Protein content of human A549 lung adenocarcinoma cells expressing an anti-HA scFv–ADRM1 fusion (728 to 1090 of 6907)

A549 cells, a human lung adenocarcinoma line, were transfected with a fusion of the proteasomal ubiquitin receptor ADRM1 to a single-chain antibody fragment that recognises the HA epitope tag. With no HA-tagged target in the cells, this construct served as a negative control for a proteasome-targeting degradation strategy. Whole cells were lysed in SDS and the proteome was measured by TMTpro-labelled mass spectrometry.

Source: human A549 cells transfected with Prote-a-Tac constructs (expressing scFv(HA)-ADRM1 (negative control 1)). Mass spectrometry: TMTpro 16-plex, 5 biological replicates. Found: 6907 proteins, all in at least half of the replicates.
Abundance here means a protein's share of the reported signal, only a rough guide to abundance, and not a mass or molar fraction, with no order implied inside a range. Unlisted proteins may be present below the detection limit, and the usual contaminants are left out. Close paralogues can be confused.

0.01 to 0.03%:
ATP-binding cassette sub-family C member 2 (ABCC2); ATP-binding cassette sub-family C member 4 (ABCC4); ATP-binding cassette sub-family D member 3 (ABCD3); ATP-binding cassette sub-family F member 2 (ABCF2); 3-ketoacyl-CoA thiolase, mitochondrial (ACAA2); Cytoplasmic aconitate hydratase (ACO1); Acyl-coenzyme A thioesterase 9, mitochondrial (ACOT9); Fatty acid CoA ligase Acsl3 (ACSL3); Alpha-centractin (ACTR1A); Alcohol dehydrogenase class-3 (ADH5); Adenylosuccinate lyase (ADSL); Adenylosuccinate synthetase isozyme 2 (ADSS2); Alkyldihydroxyacetonephosphate synthase, peroxisomal (AGPS); Anterior gradient protein 2 homolog (AGR2); Protein ELYS (AHCTF1); Aminoacyl tRNA synthase complex-interacting multifunctional protein 1 (AIMP1); GTP:AMP phosphotransferase AK3, mitochondrial (AK3); Aldo-keto reductase family 1 member A1 (AKR1A1); CD166 antigen (ALCAM); Aldehyde dehydrogenase X, mitochondrial (ALDH1B1); Alpha-aminoadipic semialdehyde dehydrogenase (ALDH7A1); Rabankyrin-5 (ANKFY1); AP-1 complex subunit gamma-1 (AP1G1); AP-2 complex subunit mu (AP2M1); AP-3 complex subunit beta-1 (AP3B1); AP-3 complex subunit delta-1 (AP3D1); DNA repair nuclease/redox regulator APEX1 (APEX1).
Apoptosis inhibitor 5 (API5); Adenine phosphoribosyltransferase (APRT); Coatomer subunit delta (ARCN1); Rho GTPase-activating protein 1 (ARHGAP1); Actin-related protein 2/3 complex subunit 4 (ARPC4); Activating signal cointegrator 1 complex subunit 3 (ASCC3); ATPase family AAA domain-containing protein 3A (ATAD3A); ATP synthase peripheral stalk subunit b, mitochondrial (ATP5PB); ATP synthase peripheral stalk subunit OSCP, mitochondrial (ATP5PO); V-type proton ATPase subunit B, brain isoform (ATP6V1B2); BAG family molecular chaperone regulator 2 (BAG2); Dual E2 ubiquitin-conjugating enzyme/E3 ubiquitin-protein ligase BIRC6 (BIRC6); Ribosome biogenesis protein BMS1 homolog (BMS1); Biorientation of chromosomes in cell division protein 1-like 1 (BOD1L1); Ribosome biogenesis protein BOP1 (BOP1); Basigin (BSG); Mitotic checkpoint protein BUB3 (BUB3); Carbonic anhydrase 12 (CA12); Calpain small subunit 1 (CAPNS1); F-actin-capping protein subunit alpha-1 (CAPZA1); Catalase (CAT); Caveolin-1 (CAV1); Cell division cycle and apoptosis regulator protein 1 (CCAR1); Coiled-coil domain-containing protein 6 (CCDC6); CD2-associated protein (CD2AP); Cell division cycle protein 27 homolog (CDC27); Serine/threonine-protein kinase MRCK beta (CDC42BPB).
Cell division cycle 5-like protein (CDC5L); Parafibromin (CDC73); CCAAT/enhancer-binding protein zeta (CEBPZ); Charged multivesicular body protein 4b (CHMP4B); Citron Rho-interacting kinase (CIT); CLIP-associating protein 1 (CLASP1); Chloride intracellular channel protein 1 (CLIC1); Clathrin interactor 1 (CLINT1); ATP-dependent clpX-like chaperone, mitochondrial (CLPX); Coatomer subunit gamma-2 (COPG2); COP9 signalosome complex subunit 4 (COPS4); Cytochrome c oxidase subunit 5A, mitochondrial (COX5A); Carboxypeptidase D (CPD); Copine-3 (CPNE3); Cleavage and polyadenylation specificity factor subunit 1 (CPSF1); Crooked neck-like protein 1 (CRNKL1); Quinone oxidoreductase (CRYZ); Cullin-1 (CUL1); Cullin-3 (CUL3); Cytochrome b5 type B (CYB5B); Cytoplasmic FMR1-interacting protein 1 (CYFIP1); CYFIP-related Rac1 interactor B (CYRIB); Aspartate--tRNA ligase, mitochondrial (DARS2); Acyl-CoA-binding protein (DBI); Drebrin (DBN1); Dynactin subunit 2 (DCTN2); Dolichyl-diphosphooligosaccharide--protein glycosyltransferase 48 kDa subunit (DDOST).
Probable ATP-dependent RNA helicase DDX23 (DDX23); Probable ATP-dependent RNA helicase DDX6 (DDX6); Probable ATP-dependent RNA helicase DDX60 (DDX60); ATP-dependent RNA helicase DHX29 (DHX29); ATP-dependent RNA helicase DHX30 (DHX30); Death-inducer obliterator 1 (DIDO1); H/ACA ribonucleoprotein complex subunit DKC1 (DKC1); Dihydrolipoyllysine-residue acetyltransferase component of pyruvate dehydrogenase complex, mitochondrial (DLAT); DnaJ homolog subfamily A member 2 (DNAJA2); DnaJ homolog subfamily B member 1 (DNAJB1); DnaJ homolog subfamily C member 13 (DNAJC13); DnaJ homolog subfamily C member 9 (DNAJC9); Dynamin-1-like protein (DNM1L); Developmentally-regulated GTP-binding protein 1 (DRG1); Desmoglein-2 (DSG2); Destrin (DSTN); E3 ubiquitin-protein ligase DTX3L (DTX3L); Thymidylate kinase (DTYMK); Cytoplasmic dynein 1 intermediate chain 2 (DYNC1I2); Cytoplasmic dynein 1 light intermediate chain 1 (DYNC1LI1); Enhancer of mRNA-decapping protein 4 (EDC4); EF-hand domain-containing protein D2 (EFHD2); Epidermal growth factor receptor (EGFR); EH domain-binding protein 1 (EHBP1); EH domain-containing protein 2 (EHD2); Eukaryotic translation initiation factor 2A (EIF2A); Eukaryotic translation initiation factor 3 subunit F (EIF3F).
Eukaryotic translation initiation factor 3 subunit G (EIF3G); Eukaryotic translation initiation factor 3 subunit J (EIF3J); Eukaryotic translation initiation factor 5 (EIF5); ELAV-like protein 1 (ELAVL1); Elongin-B (ELOB); Elongator complex protein 1 (ELP1); ER membrane protein complex subunit 1 (EMC1); Protein enabled homolog (ENAH); Epidermal growth factor receptor kinase substrate 8-like protein 2 (EPS8L2); Erbin (ERBIN); ELKS/Rab6-interacting/CAST family member 1 (ERC1); ERO1-like protein alpha (ERO1A); Exocyst complex component 4 (EXOC4); Fatty acid-binding protein 5 (FABP5); Constitutive coactivator of PPAR-gamma-like protein 1 (FAM120A); Phenylalanine--tRNA ligase alpha subunit (FARSA); Flap endonuclease 1 (FEN1); Peptidyl-prolyl cis-trans isomerase FKBP3 (FKBP3); Flotillin-1 (FLOT1); Flotillin-2 (FLOT2); pre-rRNA 2'-O-ribose RNA methyltransferase FTSJ3 (FTSJ3); Far upstream element-binding protein 3 (FUBP3); RNA-binding protein FUS (FUS); Polypeptide N-acetylgalactosaminyltransferase 2 (GALNT2); Golgi-specific brefeldin A-resistance guanine nucleotide exchange factor 1 (GBF1); GRIP and coiled-coil domain-containing protein 2 (GCC2); Glutamate--cysteine ligase catalytic subunit (GCLC).
Elongation factor G, mitochondrial (GFM1); Golgi apparatus protein 1 (GLG1); Lactoylglutathione lyase (GLO1); Glyoxalase domain-containing protein 4 (GLOD4); Guanine nucleotide-binding protein G(I)/G(S)/G(T) subunit beta-2 (GNB2); Golgin subfamily A member 3 (GOLGA3); Gasdermin-E (GSDME); Gelsolin (GSN); Glutathione S-transferase kappa 1 (GSTK1); General transcription factor 3C polypeptide 1 (GTF3C1); Histone H1.10 (H1-10); Histone H1.4 (H1-4); Host cell factor 1 (HCFC1); Histone deacetylase 1 (HDAC1); 3'-5' exoribonuclease HELZ2 (HELZ2); Beta-hexosaminidase subunit beta (HEXB); Hepatocyte growth factor-regulated tyrosine kinase substrate (HGS); Huntingtin-interacting protein 1 (HIP1); Hexokinase-1 (HK1); Signal peptide peptidase (HM13); High mobility group protein HMG-I/HMG-Y (HMGA1); Heterogeneous nuclear ribonucleoprotein A0 (HNRNPA0); Heterogeneous nuclear ribonucleoprotein H3 (HNRNPH3); Heterochromatin protein 1-binding protein 3 (HP1BP3); Hypoxanthine-guanine phosphoribosyltransferase (HPRT1); 3-hydroxyacyl-CoA dehydrogenase type-2 (HSD17B10); Hydroxysteroid dehydrogenase-like protein 2 (HSDL2).
Heat shock 70 kDa protein 4L (HSPA4L); Interferon-induced protein with tetratricopeptide repeats 3 (IFIT3); Cation-independent mannose-6-phosphate receptor (IGF2R); Inhibitor of nuclear factor kappa-B kinase-interacting protein (IKBIP); Alpha-internexin (INA); Inverted formin-2 (INF2); Importin-9 (IPO9); Ubiquitin-like protein ISG15 (ISG15); Integrin alpha-3 (ITGA3); Integrin alpha-6 (ITGA6); Integrin alpha-V (ITGAV); Kinesin-like protein KIF11 (KIF11); Chromosome-associated kinesin KIF4A (KIF4A); Kinesin light chain 1 (KLC1); Kinetochore-associated protein 1 (KNTC1); Laminin subunit beta-1 (LAMB1); Delta(14)-sterol reductase LBR (LBR); LIM and calponin homology domains-containing protein 1 (LIMCH1); Lon protease homolog, mitochondrial (LONP1); Lipopolysaccharide-responsive and beige-like anchor protein (LRBA); Leucine-rich repeat-containing protein 47 (LRRC47); Leucine-rich repeat flightless-interacting protein 1 (LRRFIP1); Melanoma-associated antigen D2 (MAGED2); Protein mago nashi homolog 2 (MAGOHB); Ensconsin (MAP7); Microtubule-associated protein RP/EB family member 2 (MAPRE2); Myristoylated alanine-rich C-kinase substrate (MARCKS).
Midasin (MDN1); NADP-dependent malic enzyme (ME1); NAD-dependent malic enzyme, mitochondrial (ME2); Transport and Golgi organization protein 1 homolog (MIA3); Protein MON2 homolog (MON2); Double-strand break repair protein MRE11 (MRE11); Small ribosomal subunit protein uS9m (MRPS9); mRNA turnover protein 4 homolog (MRTO4); Metastasis-associated protein MTA2 (MTA2); Microtubule cross-linking factor 1 (MTCL1); Monofunctional C1-tetrahydrofolate synthase, mitochondrial (MTHFD1L); Microtubule-associated tumor suppressor 1 (MTUS1); Unconventional myosin-Ie (MYO1E); Unconventional myosin-Va (MYO5A); Nascent polypeptide-associated complex subunit alpha, muscle-specific form (NACA); Nucleosome assembly protein 1-like 1 (NAP1L1); Nucleosome assembly protein 1-like 4 (NAP1L4); Alpha-soluble NSF attachment protein (NAPA); Condensin complex subunit 3 (NCAPG); Protein NDRG1 (NDRG1); Ubiquitin-like protein NEDD8 (NEDD8); Protein Niban 2 (NIBAN2); Omega-amidase NIT2 (NIT2); Glycylpeptide N-tetradecanoyltransferase 1 (NMT1); Nucleolar protein 6 (NOL6); Nucleolar protein 56 (NOP56); Nuclear protein localization protein 4 homolog (NPLOC4).
Cytosolic 5'-nucleotidase 3A (NT5C3A); Nucleobindin-1 (NUCB1); Cleavage and polyadenylation specificity factor subunit 5 (NUDT21); Nuclear pore complex protein Nup107 (NUP107); Nuclear pore complex protein Nup133 (NUP133); Nuclear pore complex protein Nup153 (NUP153); Nuclear pore complex protein Nup155 (NUP155); Nuclear pore complex protein Nup214 (NUP214); 2'-5'-oligoadenylate synthase 2 (OAS2); 2-oxoglutarate dehydrogenase complex component E1 (OGDH); Dynamin-like GTPase OPA1, mitochondrial (OPA1); Ubiquitin thioesterase OTUB1 (OTUB1); Prolyl 4-hydroxylase subunit alpha-1 (P4HA1); Polyadenylate-binding protein 4 (PABPC4); Protein kinase C and casein kinase substrate in neurons protein 2 (PACSIN2); Platelet-activating factor acetylhydrolase IB subunit beta (PAFAH1B1); Palladin (PALLD); Poly(A)-specific ribonuclease PARN (PARN); Pericentriolar material 1 protein (PCM1); Prenylcysteine oxidase 1 (PCYOX1); 28 kDa heat- and acid-stable phosphoprotein (PDAP1); Programmed cell death protein 5 (PDCD5); Pyruvate dehydrogenase E1 component subunit beta, mitochondrial (PDHB); PDZ and LIM domain protein 1 (PDLIM1); Sister chromatid cohesion protein PDS5 homolog A (PDS5A); Pyridoxal kinase (PDXK); Pescadillo homolog (PES1).
Prefoldin subunit 2 (PFDN2); Phosphopentomutase (PGM2); Membrane-associated progesterone receptor component 1 (PGRMC1); Presequence protease, mitochondrial (PITRM1); Phospholipase A-2-activating protein (PLAA); Procollagen-lysine,2-oxoglutarate 5-dioxygenase 2 (PLOD2); Pinin (PNN); DNA-directed RNA polymerase II subunit RPB2 (POLR2B); Protein phosphatase methylesterase 1 (PPME1); Serine/threonine-protein phosphatase 2A catalytic subunit alpha isoform (PPP2CA); Prolyl endopeptidase (PREP); Protein arginine N-methyltransferase 5 (PRMT5); Ribose-phosphate pyrophosphokinase 1 (PRPS1); Proteasome subunit alpha type-4 (PSMA4); Proteasome subunit beta type-1 (PSMB1); Proteasome subunit beta type-4 (PSMB4); Proteasome subunit beta type-5 (PSMB5); 26S proteasome non-ATPase regulatory subunit 4 (PSMD4); Paraspeckle component 1 (PSPC1); Prostaglandin E synthase 3 (PTGES3); Prothymosin alpha (PTMA); Parathymosin (PTMS); Tyrosine-protein phosphatase non-receptor type 11 (PTPN11); Ras-related protein Rab-2A (RAB2A); Rab3 GTPase-activating protein non-catalytic subunit (RAB3GAP2); UV excision repair protein RAD23 homolog B (RAD23B); Ankycorbin (RAI14).
Ran GTPase-activating protein 1 (RANGAP1); Ras-related protein Rap-1b (RAP1B); Histone-binding protein RBBP4 (RBBP4); RNA-binding protein 12 (RBM12); RNA-binding protein 3 (RBM3); Protein RCC2 (RCC2); Rho-related GTP-binding protein RhoC (RHOC); E3 ubiquitin-protein ligase BRE1A (RNF20); E3 ubiquitin-protein ligase BRE1B (RNF40); Rho-associated protein kinase 1 (ROCK1); RNA polymerase II-associated protein 3 (RPAP3); Large ribosomal subunit protein eL14 (RPL14); Large ribosomal subunit protein eL19 (RPL19); Large ribosomal subunit protein eL32 (RPL32); Large ribosomal subunit protein uL6 (RPL9); Small ribosomal subunit protein uS19 (RPS15); Small ribosomal subunit protein eS17 (RPS17); Small ribosomal subunit protein eS25 (RPS25); RNA transcription, translation and transport factor protein (RTRAF); Protein S100-A10 (S100A10); Protein S100-A11 (S100A11); Protein S100-A4 (S100A4); Protein S100-A6 (S100A6); Serine--tRNA ligase, cytoplasmic (SARS1); Spliceosome associated factor 3, U4/U6 recycling protein (SART3); Sterol carrier protein 2 (SCP2); Succinate dehydrogenase [ubiquinone] flavoprotein subunit, mitochondrial (SDHA).
Succinate dehydrogenase [ubiquinone] iron-sulfur subunit, mitochondrial (SDHB); Protein transport protein Sec16A (SEC16A); Protein transport protein Sec24C (SEC24C); Septin-11 (SEPTIN11); Serpin B6 (SERPINB6); Serpin H1 (SERPINH1); Splicing factor 3A subunit 3 (SF3A3); Sideroflexin-1 (SFXN1); Paired amphipathic helix protein Sin3a (SIN3A); Superkiller complex protein 3 (SKIC3); Mitochondrial 2-oxoglutarate/malate carrier protein (SLC25A11); Mitochondrial adenyl nucleotide antiporter SLC25A24 (SLC25A24); SAFB-like transcription modulator (SLTM); SWI/SNF-related matrix-associated actin-dependent regulator of chromatin subfamily A member 1 (SMARCA1); Serine/threonine-protein kinase SMG1 (SMG1); Spermine synthase (SMS); U1 small nuclear ribonucleoprotein A (SNRPA); Small nuclear ribonucleoprotein-associated proteins B and B' (SNRPB); SNW domain-containing protein 1 (SNW1); Sorting nexin-1 (SNX1); Sorting nexin-2 (SNX2); Sorting nexin-6 (SNX6); Nuclear autoantigen Sp-100 (SP100); Sepiapterin reductase (SPR); Signal recognition particle 14 kDa protein (SRP14); Serine/arginine-rich splicing factor 6 (SRSF6); Serine/arginine-rich splicing factor 9 (SRSF9).
Signal transducer and activator of transcription 3 (STAT3); Stathmin (STMN1); Stomatin-like protein 2, mitochondrial (STOML2); Dolichyl-diphosphooligosaccharide--protein glycosyltransferase subunit STT3A (STT3A); Protein SGT1 homolog (SUGT1); Transcription elongation factor SPT5 (SUPT5H); Switch-associated protein 70 (SWAP70); Symplekin (SYMPK); Tubulin-folding cofactor B (TBCB); Tubulin-specific chaperone E (TBCE); Transcription elongation factor A protein 1 (TCEA1); Protein TFG (TFG); Mitochondrial import inner membrane translocase subunit TIM44 (TIMM44); Talin-2 (TLN2); Transmembrane emp24 domain-containing protein 2 (TMED2); Transportin-1 (TNPO1); Tensin-3 (TNS3); Torsin-1A-interacting protein 1 (TOR1AIP1); Tumor protein D54 (TPD52L2); Thyroid receptor-interacting protein 11 (TRIP11); Tubulin beta-6 chain (TUBB6); Splicing factor U2AF 65 kDa subunit (U2AF2); U2 snRNP-associated SURP motif-containing protein (U2SURP); Uveal autoantigen with coiled-coil domains and ankyrin repeats (UACA); Ubiquitin-conjugating enzyme E2 variant 2 (UBE2V2); E3 ubiquitin-protein ligase UBR5 (UBR5); Uridine 5'-monophosphate synthase (UMPS).
Protein unc-45 homolog A (UNC45A); Cytochrome b-c1 complex subunit Rieske, mitochondrial (UQCRFS1); Ubiquitin carboxyl-terminal hydrolase 10 (USP10); U3 small nucleolar RNA-associated protein 14 homolog A (UTP14A); Vacuolar protein sorting-associated protein 26A (VPS26A); Tryptophan--tRNA ligase, cytoplasmic (WARS1); WASH complex subunit 2C (WASHC2C); WD repeat and HMG-box DNA-binding protein 1 (WDHD1); 14-3-3 protein eta (YWHAH); Zinc finger CCCH domain-containing protein 15 (ZC3H15); Zinc finger CCCH domain-containing protein 18 (ZC3H18); Zinc finger RNA-binding protein (ZFR).